== Sus scrofa POLA1 DNA polymerase ==

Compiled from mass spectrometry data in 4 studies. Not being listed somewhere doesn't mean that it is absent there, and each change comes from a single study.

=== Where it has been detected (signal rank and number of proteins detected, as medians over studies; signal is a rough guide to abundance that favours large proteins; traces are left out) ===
- pancreas: #2000 of 6000 (1 study)
- ileum: #1800 of 3300 (1 study)
- anterior pituitary cells: #3700 of 6400 (1 study)
- pancreatic ductal organoids: #4400 of 8300 (1 study)